Title: Polar metabolites in mouse MEL cells after eight days of folate depletion

Mouse erythroleukemia (MEL) cells spent eight days in medium with 100 nM folic acid and were compared with cells kept for the same period at 2,000 nM. Water-soluble metabolites were profiled by targeted HILIC LC-MS. Folate cofactors are required for serine-glycine interconversion, thymidylate synthesis and two steps of purine synthesis, and folate shortage in erythroid cells is the basis of megaloblastic anemia.

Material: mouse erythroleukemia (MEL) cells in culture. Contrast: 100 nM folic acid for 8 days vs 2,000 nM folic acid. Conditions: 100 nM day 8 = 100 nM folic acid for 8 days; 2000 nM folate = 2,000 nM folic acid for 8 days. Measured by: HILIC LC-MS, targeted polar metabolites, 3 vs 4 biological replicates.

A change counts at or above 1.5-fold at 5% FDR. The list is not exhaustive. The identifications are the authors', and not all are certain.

Of 136 compounds tested, 25 were higher and 28 lower in “100 nM day 8” than in “2000 nM folate”.

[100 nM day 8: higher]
* Serine — 33x
* dUMP — 11x
* NADPH — 8.5x
* Choline — 5.4x
* Cytidine — 5.2x
* Uracil — 4.6x
* Glycineamide ribonucleotide — 4.5x
* Cystathionine — 4.1x
* Lysine — 3.8x
* Aspartic acid — 3.6x
* Glucose — 2.8x
* PRPP — 2.8x
* Hypotaurine — 2.8x
* Phosphoethanolamine — 2.7x
* Phenylalanine — 2.5x
* Tryptophan — 2.5x
* Threonine — 2.2x
* Creatine — 2.1x
* Pantothenic acid — 1.8x
* dCTP — 1.8x
* Glutathione disulfide — 1.7x
* Methionine — 1.6x
* Ribose 1-phosphate — 1.6x
* Hydroxyproline or 5-Aminolevulinic acid — 1.6x
* Glutamine — 1.6x

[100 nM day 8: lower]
* CAR 3:0 — 8.7x
* Lactic acid — 7.9x
* Sedoheptulose 7-phosphate — 5x
* CAR 4:0 — 4.3x
* 3-Methyl-2-oxopentanoic acid — 3.5x
* N-Acetylserine — 3.3x
* Argininosuccinic acid — 3.2x
* N-Acetylmethionine — 2.9x
* N-Acetylglutamic acid — 2.5x
* Pyruvic acid — 2.5x
* Dihydroxyacetone phosphate — 2.5x
* Xanthosine — 2.2x
* N-Formylmethionine — 2.2x
* Succinyl-CoA — 2.1x
* Fructose 1,6-bisphosphate — 2x
* 6-Phosphogluconic acid — 1.9x
* CAR 2:0 — 1.8x
* Fumaric acid — 1.8x
* Glycerol 3-phosphate — 1.8x
* Pseudouridine — 1.7x
* Malic acid — 1.7x
* 4-Hydroxyphenylpyruvic acid — 1.6x
* N-Acetylcysteine — 1.6x
* Fructose 6-phosphate or Glucose 1-phosphate — 1.6x
* Succinic acid — 1.6x
* dATP — 1.5x
* Phosphocholine — 1.5x
* Inosine — 1.5x

Serine, dUMP and glycineamide ribonucleotide are strongly elevated, all of them substrates of folate-dependent reactions. Lactate, pyruvate and upper glycolytic intermediates are lower, along with short-chain acylcarnitines. Folate restriction also promotes erythroid differentiation in these cells, so some changes may reflect a shift in cell state rather than direct effects on one-carbon metabolism.